== Sus scrofa AP1G1, AP-1 complex subunit gamma [A0A5K1VTT2] ==

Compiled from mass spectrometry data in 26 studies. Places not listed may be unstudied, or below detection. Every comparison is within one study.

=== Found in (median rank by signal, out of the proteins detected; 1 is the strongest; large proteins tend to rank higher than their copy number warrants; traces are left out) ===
pituitary gland: #570 of 6400 (1 study)
anterior pituitary cells: #840 of 6400 (1 study)
pancreatic ductal organoids: #1100 of 8300 (1 study)
duodenum: #760 of 3500 (1 study)
caudate nucleus: #970 of 5100 (1 study)
kidney: #790 of 3300 (1 study)
jejunum: #830 of 3500 (1 study)
ileum: #880 of 3300 (1 study)
endometrium: #1100 of 5100 (1 study)
lung: #1100 of 4600 (1 study)
distal colon: #900 of 3200 (1 study)
cerebral cortex: #1100 of 4600 (1 study)
longissimus dorsi muscle: #1200 of 5100 (1 study)
jejunum: #670 of 1300 (1 study)
peripheral blood mononuclear cells: #1000 of 2800 (1 study)
liver: #1400 of 5600 (1 study)
pancreas: #1600 of 6500 (2 studies, 1500 to 1600)
jejunum (Sus scrofa domesticus with Porcine epidemic diarrhea virus): #720 of 1300 (1 study)
stomach pylorus: #1100 of 3000 (1 study)
IPEC-J2 cells: #950 of 2000 (1 study)
lung: #1700 of 6100 (1 study)
proximal colon: #1300 of 3500 (1 study)
IPEC-J2 cells (Sus scrofa with Salmonella enterica): #1000 of 2100 (1 study)
vocal fold: #900 of 1600 (1 study)
lung upper lobe: #1200 of 2900 (1 study)
lung lower lobe: #1300 of 3200 (1 study)
sperm: #850 of 1300 (1 study)
stomach fundus: #1200 of 2400 (1 study)
oocytes: #1200 of 1700 (1 study)
skeletal muscle: #1600 of 3000 (1 study)
left atrium: #2100 of 5200 (1 study)
artery: #1400 of 2100 (1 study)
right atrium: #2300 of 5200 (1 study)
cecum: #2100 of 3500 (1 study)
left ventricle: #2700 of 5000 (1 study)
right ventricle: #2700 of 5000 (1 study)
granulosa cells: #2200 of 3100 (1 study)

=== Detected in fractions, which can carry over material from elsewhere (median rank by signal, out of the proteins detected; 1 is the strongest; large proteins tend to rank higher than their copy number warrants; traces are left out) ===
gastric parietal cells, tubulovesicles: #490 of 2400 (1 study)
liver, microsomes: #450 of 1800 (1 study)
gastric parietal cells, stimulation-associated vesicles: #530 of 2400 (1 study)